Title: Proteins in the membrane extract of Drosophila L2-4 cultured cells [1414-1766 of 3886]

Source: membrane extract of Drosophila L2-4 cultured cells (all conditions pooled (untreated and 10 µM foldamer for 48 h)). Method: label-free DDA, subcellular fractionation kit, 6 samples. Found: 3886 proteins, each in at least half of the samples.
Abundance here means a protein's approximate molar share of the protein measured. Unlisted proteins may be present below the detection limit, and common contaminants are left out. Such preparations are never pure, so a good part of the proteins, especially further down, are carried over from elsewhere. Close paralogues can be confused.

gene,protein name,abundance (ppm),seen in
Dmel\CG8149,LD31448p,64,6/6
Hsp26,Heat shock protein 26,64,6/6
HDAC1,Histone deacetylase HDAC1,64,6/6
pav,Kinesin-like protein,64,6/6
Chro,"Chromator, isoform A",63,6/6
cyri,GH09096p,63,6/6
PhLP3,Phosducin-like protein 3,63,6/6
Dmel\CG10286,GH12023p,63,6/6
Mys45A,Protein SDA1 homolog,63,6/6
Tailor,Terminal uridylyltransferase Tailor,63,6/6
Nmt,Glycylpeptide N-tetradecanoyltransferase,63,6/6
lark,RNA-binding protein lark,62,6/6
Usp7,Ubiquitin carboxyl-terminal hydrolase 7,62,6/6
Fatp,"Fatty acid transport protein 1, isoform A",62,6/6
AP-2mu,"Adaptor protein complex 2, mu subunit, isoform A",62,6/6
Dmel\CG2915,Zinc carboxypeptidase A 1,62,6/6
Usp10,ubiquitinyl hydrolase 1,62,6/6
tws,Protein phosphatase PP2A 55 kDa regulatory subunit,62,6/6
flfl,Serine/threonine-protein phosphatase 4 regulatory subunit 3,62,6/6
Rs1,RNA helicase,61,6/6
CSN3,COP9 signalosome complex subunit 3,61,6/6
Atg3,Autophagy-related 3,61,6/6
BcDNA:LD06317,GEO05053p1,61,6/6
mRpL4,Large ribosomal subunit protein uL4m,61,6/6
AP-1sigma,AP complex subunit sigma,61,6/6
ClpX,"Caseinolytic protease chaperone subunit, isoform A",61,6/6
rumi,O-glucosyltransferase rumi,61,6/6
Pmm45A,Phosphoglucomutase 2a,61,6/6
opm,"Opossum, isoform A",60,6/6
mRpS7,Small ribosomal subunit protein uS7m,60,6/6
Drp1,Dynamin-1-like protein,60,6/6
gish,"Gilgamesh, isoform C",60,6/6
mt:CoI,Cytochrome c oxidase subunit 1,60,6/6
CG6073,Protein HGH1 homolog,60,6/6
Dmel\CG6195,AT06125p,60,6/6
Elp4,Elongator complex protein 4,60,6/6
papi,Tudor and KH domain-containing protein homolog,60,6/6
mRpS31,"28S ribosomal protein S31, mitochondrial",60,6/6
CG6712,Probable ribosome production factor 1,59,6/6
lolal,Longitudinals lacking protein-like,59,6/6
mRpL1,Large ribosomal subunit protein uL1m,59,6/6
Irp-1A,Citrate hydro-lyase,59,6/6
Dmel\CG32708,Activator of basal transcription 1,59,6/6
PpV,Serine/threonine-protein phosphatase 6 catalytic subunit,59,6/6
Dmel\CG15432,GEO11163p1,59,4/6
Dmel\CG7878,RNA helicase,59,6/6
CG18238,GH28815p,59,6/6
Ifrd1,Interferon-related developmental regulator 1,59,6/6
Fmo-2,Flavin-containing monooxygenase,59,6/6
mRpL53,Mitochondrial ribosomal protein L53,58,6/6
Dsor1,Dual specificity mitogen-activated protein kinase kinase dSOR1,58,6/6
Polr2K,"DNA-directed RNA polymerases I, II, and III subunit RPABC4",58,5/6
Art3,"Arginine methyltransferase 3, isoform A",58,6/6
Nnp-1,Ribosomal RNA processing protein 1 homolog,58,6/6
mago,Protein mago nashi,58,6/6
Otud6,ubiquitinyl hydrolase 1,58,6/6
nst,Phosphoacetylglucosamine mutase,58,6/6
Dip-C,"Dipeptidase C, isoform A",58,6/6
mRpS2,Mitochondrial ribosomal protein S2,58,6/6
qkr58E-2,"Quaking related 58E-2, isoform A",58,6/6
CG8230,Dymeclin,58,6/6
mRpL14,60S ribosomal protein L23,58,6/6
Cks30A,Cyclin-dependent kinases regulatory subunit,58,6/6
eIF2B-epsilon,eIF-2B GDP-GTP exchange factor subunit epsilon,58,6/6
Ufc1,Ubiquitin-fold modifier-conjugating enzyme 1,57,6/6
Fgop2,FGFR1 oncogene partner 2 homolog,57,6/6
TfIIS,Transcription elongation factor S-II,57,4/6
DmP29,LD24657p,57,6/6
Ent2,"Equilibrative nucleoside transporter 2, isoform A",57,6/6
Dmel\CG6962,LD28817p,57,6/6
Dmel\CG1105,LD44267p,57,6/6
l(2)k09913,"Lethal (2) k09913, isoform G",57,6/6
PIG-T,Phosphatidylinositol glycan anchor biosynthesis class T,57,6/6
Dmel\CG12301,LD31322p,57,6/6
Rrp1,Recombination repair protein 1,56,6/6
bonsai,Small ribosomal subunit protein uS15m,56,6/6
primo-1,Low molecular weight phosphotyrosine protein phosphatase 1,56,5/6
loj,LD30746p,56,6/6
Rrp4,Ribosomal RNA-processing protein 4,56,6/6
Hsp22,Heat shock protein 22,56,4/6
15010468,Haloacid dehalogenase-like hydrolase domain-containing protein 2,56,6/6
Galphai,G protein alpha i subunit,56,6/6
Dmel\CG9706,FI21241p1,56,6/6
Enoph,Enolase-phosphatase E1,56,6/6
Ced-12,Ced-12,56,6/6
ND-ASHI,"NADH dehydrogenase [ubiquinone] 1 beta subcomplex subunit 8, mitochondrial",56,6/6
Galphao,G protein alpha o subunit,56,6/6
Dmel\CG15877,IP09724p,56,6/6
shi,Dynamin,56,6/6
yata,N-terminal kinase-like protein,56,6/6
CG3817,RRP15-like protein,56,6/6
Hrs,Hepatocyte growth factor-regulated tyrosine kinase substrate,56,6/6
Gmppa,Mannose-1-phosphate guanylyltransferase regulatory subunit alpha,55,6/6
ND-MLRQ,GEO09626p1,55,3/6
Dmel\CG6766,Endoplasmic reticulum lectin 1,55,6/6
RfC3,Replication factor C subunit 3,55,6/6
Pfdn5,Probable prefoldin subunit 5,55,6/6
G6pd,Glucose-6-phosphate 1-dehydrogenase,55,6/6
Coq6,"Ubiquinone biosynthesis monooxygenase COQ6, mitochondrial",55,6/6
CG8054,GH23453p,55,6/6
Abp1,Drebrin-like protein,55,6/6
Ccs,Superoxide dismutase,55,6/6
ssx,Protein sex-lethal,55,6/6
dHYPK,GEO07882p1,55,6/6
Dmel\CG6013,GH10002p,55,6/6
ifc,Sphingolipid delta(4)-desaturase DES1,54,6/6
mRpS4,U3 small nucleolar ribonucleoprotein protein IMP3,54,6/6
mRpL35,Large ribosomal subunit protein bL35m,54,6/6
CG1785,Ribosome biogenesis protein NOP53,54,6/6
Dref,"DNA replication-related element factor, isoform A",54,6/6
Pus1,"Pseudouridine synthase 1, isoform B",54,6/6
beta-Spec,Spectrin beta chain,54,6/6
Dmel\CG5149,MTOR-associated protein MEAK7,54,6/6
lic,Licorne,54,6/6
Ns3,Large subunit GTPase 1 homolog,54,6/6
mst,Protein misato,54,6/6
Mybbp1A,Myb-binding protein 1A,54,6/6
lqf,"Liquid facets, isoform G",54,6/6
Dhc64C,"Dynein heavy chain 64C, isoform E",53,6/6
Dmel\CG7791,Peptidase_M3 domain-containing protein,53,6/6
Dmel\CG16812,LD36945p,53,6/6
Dmel\CG11882,FI15955p1,53,6/6
mad2,Mitotic spindle assembly checkpoint protein MAD2A,53,6/6
CG3224,Zinc finger protein 593 homolog,53,6/6
Smyd5,Histone-lysine N-trimethyltransferase SMYD5,53,6/6
Dmel\CG9135,CG9135 protein,53,6/6
Dmel\CG10376,SD03870p,53,6/6
CT35580,LD10349p,53,6/6
Ge-1,Enhancer of mRNA-decapping protein 4 homolog,53,6/6
ebi,F-box-like/WD repeat-containing protein ebi,53,6/6
Slmap,Sarcolemmal membrane-associated protein,53,6/6
Ddrgk1,DDRGK domain-containing protein 1,52,6/6
asf1,Histone chaperone asf1,52,6/6
Pp4-19C,Serine/threonine-protein phosphatase 4 catalytic subunit,52,6/6
ena,Protein enabled,52,6/6
TM9SF4,Transmembrane 9 superfamily member,52,6/6
Mpv17,Mitochondrial inner membrane protein Mpv17,52,6/6
Arpc3B,Actin-related protein 2/3 complex subunit 3,52,6/6
Ars2,Serrate RNA effector molecule homolog,52,6/6
Gel,Gelsolin,52,6/6
Slh,Protein sly1 homolog,52,6/6
Wrb,AT11343p,52,6/6
eas,Ethanolamine kinase,52,6/6
mEFG1,"Elongation factor G, mitochondrial",51,6/6
icln,Methylosome subunit pICln,51,6/6
Rrp5,rRNA biogenesis protein RRP5,51,6/6
Dmel\CG3061,RH07106p,51,6/6
Ho,Heme oxygenase,51,6/6
Dmel\CG1703,ATP-binding cassette sub-family F member 1,51,6/6
eIF2B-gamma,Eukaryotic translation initiation factor 2B subunit gamma,51,6/6
BcDNA:AT30027,FI08349p,51,6/6
CG3107,"Presequence protease, mitochondrial",51,6/6
CG7137,Ribosomal RNA-processing protein 8,51,6/6
l(3)neo7,U6 snRNA-associated Sm-like protein LSm8,51,6/6
Psi,"P-element somatic inhibitor, isoform A",51,6/6
BcDNA:RH09070,RH09070p,51,6/6
ArfGAP1,"ADP-ribosylation factor GTPase activating protein 1, isoform B",51,6/6
Cg17746,protein-serine/threonine phosphatase,51,6/6
mRpL50,"39S ribosomal protein L50, mitochondrial",50,6/6
dMEMO,Protein MEMO1,50,6/6
Dmel\CG14695,IP09589p,50,6/6
mys,Integrin beta-PS,50,6/6
pyd3,Beta-alanine synthase,50,6/6
Dmel\CG15653,FI16623p1,50,6/6
Mocs3,Adenylyltransferase and sulfurtransferase MOCS3,50,6/6
fmt,"Fiery mountain, isoform B",50,6/6
Dmel\CG11858,Peptidyl-prolyl cis-trans isomerase,50,4/6
su(r),Dihydropyrimidine dehydrogenase,50,6/6
Tmem70,"Transmembrane protein 70 homolog, mitochondrial",50,6/6
Cp190,Centrosome-associated zinc finger protein Cp190,50,6/6
Rfk,Putative riboflavin kinase,50,6/6
AP-1gamma,AP-1 complex subunit gamma,50,6/6
CG10220,RH47216p,50,6/6
l(2)k14505,"Lethal (2) k14505, isoform A",50,6/6
Synd,"Syndapin, isoform C",50,6/6
Gclc,Glutamate--cysteine ligase,49,6/6
Src42A,Tyrosine-protein kinase Src42A,49,6/6
Klc,Kinesin light chain,49,6/6
tko,Small ribosomal subunit protein uS12m,49,5/6
Tmem208,Transmembrane protein 208,49,6/6
Ns2,Nucleolar GTP-binding protein 2,49,6/6
kay,"Transcription factor kayak, isoforms D/sro",49,6/6
nrm,Nurim homolog,49,6/6
Akt,RAC serine/threonine-protein kinase,49,6/6
Tsr1,Pre-rRNA-processing protein TSR1 homolog,49,6/6
Vps28,Vacuolar protein sorting-associated protein 28 homolog,49,6/6
Srp9,Signal recognition particle 9 kDa protein,49,6/6
CPT2,Carnitine palmitoyltransferase 2,49,6/6
dco,Discs overgrown protein kinase,49,6/6
CG11837,Probable dimethyladenosine transferase,49,6/6
eIF2B-beta,EG:100G10.3 protein,49,6/6
Npl4,Nuclear protein localization protein 4 homolog,49,6/6
strat,Guanine nucleotide exchange factor MSS4 homolog,49,6/6
RnpS1,LD23870p,49,6/6
dmCG15098,LP21121p,49,6/6
CG12375,Beta-lactamase-like protein 2 homolog,48,6/6
Der-2,Derlin,48,6/6
Dmel\CG6984,"Enoyl-CoA hydratase domain-containing protein 3, mitochondrial",48,6/6
Stat92E,Signal transducer and transcription activator,48,6/6
fbl,"Fumble, isoform B",48,6/6
Cbp80,Nuclear cap-binding protein subunit 1,48,6/6
Dmel\CG5068,Protein phosphatase methylesterase 1,48,6/6
Zip102B,"Zinc/iron regulated transporter-related protein 102B, isoform E",48,6/6
CG5021,Uncharacterized Golgi apparatus membrane protein-like protein CG5021,48,6/6
BcDNA:GH19585,GH19585p,48,6/6
anon-WO0118547.410,60S ribosome subunit biogenesis protein NIP7 homolog,48,6/6
Sec24AB,"Secretory 24AB, isoform C",48,6/6
mRpS18A,Large ribosomal subunit protein mL66,48,6/6
how,Protein held out wings,48,6/6
Rae1,Protein Rae1,48,6/6
Crk,Adapter molecule Crk,48,6/6
AdenoK,Adenosine kinase,48,6/6
spoon,GM14014p,47,6/6
SLIRP2,GEO11133p1,47,6/6
Dmel\CG11127,GH12965p,47,6/6
Dmel\CG14480,AT07420p,47,6/6
CkIalpha,Casein kinase I isoform alpha,47,6/6
AIF,"Putative apoptosis-inducing factor 1, mitochondrial",47,6/6
Dmel\CG4611,RE45108p,47,6/6
BcDNA:RE30174,CG16985 protein,47,6/6
Pgant7,N-acetylgalactosaminyltransferase 7,47,6/6
IntS11,Integrator complex subunit 11,47,6/6
Atg4a,Cysteine protease,47,6/6
Ist1,IST1 homolog,47,6/6
Dmel\CG11961,FXNA-like protease,47,6/6
Wdr82,WD repeat-containing protein 82,47,6/6
dre4,FACT complex subunit spt16,47,6/6
Tbc1d8-9,GH16847p,46,6/6
Rsf1,RNA-binding protein Rsf1,46,6/6
Mcm6,DNA replication licensing factor Mcm6,46,6/6
cindr,"CIN85 and CD2AP related, isoform C",46,6/6
Gmd,"GDP-mannose 4,6 dehydratase",46,6/6
Dmel\CG3223,GH08043p,46,6/6
Dmel\CG6230,FI03653p,46,6/6
Dmel\CG8963,"Poly(A) binding protein interacting protein 1, isoform E",46,6/6
MFS14,Putative inorganic phosphate cotransporter,46,6/6
fh,"Frataxin homolog, mitochondrial",46,6/6
Dmel\CG2065,NADP-retinol dehydrogenase,46,6/6
GckIII,non-specific serine/threonine protein kinase,46,6/6
SMAP,FI20236p1,46,6/6
sgll,Pyridoxal 5-phosphate synthase,46,6/6
Dmel\CG11920,FI08810p,46,6/6
mRpL32,Large ribosomal subunit protein bL32m,46,6/6
casp,"Caspar, isoform C",46,6/6
Yod1,Ubiquitin thioesterase Otu1,46,6/6
Nup43,Nucleoporin 43kD,45,6/6
l(1)G0004,RNA-binding protein pno1,45,6/6
nes,Lysophospholipid acyltransferase 5,45,6/6
Osbp,Oxysterol-binding protein,45,6/6
Ide,Insulin-degrading enzyme,45,6/6
COQ7,"5-demethoxyubiquinone hydroxylase, mitochondrial",45,6/6
Dmel\CG11811,Guanylate kinase,45,6/6
alpha-Man-Ia,"Mannosyl-oligosaccharide alpha-1,2-mannosidase IA",45,6/6
Gnf1,Replication factor C subunit 1,45,6/6
imd,Protein immune deficiency,45,6/6
CG33977-RA,Dolichol-phosphate mannosyltransferase subunit 3,45,6/6
EndoA,Endophilin-A,45,6/6
Hykk,Hydroxylysine kinase,45,6/6
Dlic,Dynein light intermediate chain,44,6/6
colt,Congested-like trachea protein,44,6/6
Dera,2-deoxy-D-ribose 5-phosphate aldolase,44,6/6
RabX6,RE70650p,44,6/6
CG9947-RA,Cell cycle control protein 50A,44,6/6
Sbds,Ribosome maturation protein SBDS,44,6/6
Ciz1,"Ciz1 zinc finger protein, isoform A",44,6/6
caz,RNA-binding protein cabeza,44,6/6
Larp4B,La-related protein Larp4B,44,6/6
Dmel\CG8237,LD27256p,44,6/6
Cdc5,"Cell division cycle 5, isoform A",44,6/6
mRpL46,"39S ribosomal protein L46, mitochondrial",44,6/6
Sf3b3,Splicing factor 3B subunit 3,44,6/6
ND-51,"NADH dehydrogenase [ubiquinone] flavoprotein 1, mitochondrial",44,6/6
Smn,Survival motor neuron protein,44,6/6
tum,Rac GTPase-activating protein 1,44,6/6
MAP1A,Methionine aminopeptidase,44,6/6
Dme_CG7627,FI20146p1,44,6/6
PNKP,FI07206p,43,5/6
mRpS11,Mitochondrial ribosomal protein S11,43,6/6
Gint3,"GDI interacting protein 3, isoform B",43,6/6
Dmel\CG10973,LD28549p,43,6/6
wuho,tRNA (guanine-N(7)-)-methyltransferase non-catalytic subunit wuho,43,6/6
Cks85A,Cyclin-dependent kinases regulatory subunit,43,4/6
CG9286,Protein BCCIP homolog,43,6/6
CSN1b,COP9 signalosome complex subunit 1b,43,6/6
Karl,"Karl, isoform A",42,6/6
ND-18,"NADH dehydrogenase [ubiquinone] iron-sulfur protein 4, mitochondrial",42,6/6
Not1,"Not1, isoform D",42,6/6
Dmel\CG12608,LD30439p,42,6/6
Dmel\CG4849,116 kDa U5 small nuclear ribonucleoprotein component,42,6/6
Dmel\CG7049,FGE-sulfatase domain-containing protein,42,6/6
Idgf6,Imaginal disk growth factor 6,42,6/6
vlc,RE52822p,42,6/6
CG32486,Zinc finger TRAF-type-containing protein 1 homolog,42,6/6
Adgf-A,Adenosine deaminase,42,6/6
Atx2,Ataxin-2 homolog,42,6/6
TMPK,Thymidylate kinase,42,6/6
vls,Protein valois,42,6/6
Dmel\CG13126,RE01590p,42,6/6
CG1513-RA,Oxysterol-binding protein,42,6/6
Phm,Peptidylglycine alpha-hydroxylating monooxygenase,42,6/6
r,Multifunctional protein r,42,6/6
crq,Protein croquemort,42,6/6
Dmel\CG6638,Butyryl-CoA dehydrogenase,42,6/6
spin,Protein spinster,41,6/6
Cbp20,Nuclear cap-binding protein subunit 2,41,6/6
Jasper,"JIL-1 anchoring and stabilizing protein, isoform A",41,6/6
PPP4R2r,Serine/threonine-protein phosphatase 4 regulatory subunit 2,41,6/6
Vps24,GH14561p,41,6/6
mahe,RNA helicase,41,6/6
kermit,GH21964p,41,6/6
cyp33,Peptidyl-prolyl cis-trans isomerase E,41,6/6
noi,Splicing factor 3A subunit 3,41,6/6
Frl,Formin-like protein,41,6/6
Dmel\CG13795,FI17140p1,41,6/6
Art4,Probable histone-arginine methyltransferase CARMER,41,6/6
Csat,CMP-sialic acid/UDP-galactose transporter,40,6/6
Dmel\CG9596,tRNA (adenine(58)-N(1))-methyltransferase non-catalytic subunit TRM6,40,6/6
RhoL,Ras-like GTP-binding protein RhoL,40,6/6
CG32473-RB,Aminopeptidase,40,6/6
Clbn,Ribosome quality control complex subunit NEMF homolog,40,6/6
U2af38,Splicing factor U2af 38 kDa subunit,40,6/6
Dmel\CG10343,GM16226p,40,6/6
Dmel\CG6330,GH09623p,40,6/6
wmd,Serine-threonine kinase receptor-associated protein,40,6/6
Dmel\CG2076,RH72958p,40,6/6
Pmi,"Transmembrane protein 11 homolog, mitochondrial",40,6/6
eIF5B,Eukaryotic translation initiation factor 5B,40,6/6
SMC2,Structural maintenance of chromosomes protein,40,6/6
Bet3,Trafficking protein particle complex subunit,39,6/6
lva,Protein lava lamp,39,6/6
gh06087,"Uncharacterized protein, isoform A",39,6/6
dnk,Deoxynucleoside kinase,39,6/6
Dmel\CG9399,Mitochondrial pyruvate carrier,39,6/6
l(1)G0020,RNA cytidine acetyltransferase,39,6/6
Pex3,Peroxisomal assembly protein PEX3,39,6/6
Rox8,"Rox8, isoform B",39,6/6
Hem,Membrane-associated protein Hem,39,6/6
RpS15Ab,Small ribosomal subunit protein uS8B,39,6/6
Patr-1,"Protein associated with topo II related-1, isoform A",39,6/6
Polr1C,DNA-directed RNA polymerases I and III subunit RPAC1,39,6/6
ABCB7,"ATP binding cassette subfamily B member 7, isoform B",39,6/6
Polr1D,DNA-directed RNA polymerases I and III subunit RPAC2,39,6/6
crn,Protein crooked neck,39,6/6
nocte,LP18708p,39,6/6
Alg13,N-acetylglucosaminyldiphosphodolichol N-acetylglucosaminyltransferase,39,6/6
Csl4,Csl4,39,6/6
Timm29,RE03721p,38,6/6
dlg1,Disks large 1 tumor suppressor protein,38,6/6
CG5641,Interleukin enhancer-binding factor 2 homolog,38,6/6
Rip11,"Rab11 interacting protein, isoform D",38,6/6
Tango1,Transport and Golgi organization protein 1,38,6/6
Dmel\CG11655,RH04535p,38,6/6
RtcB,RNA-splicing ligase RtcB homolog,38,6/6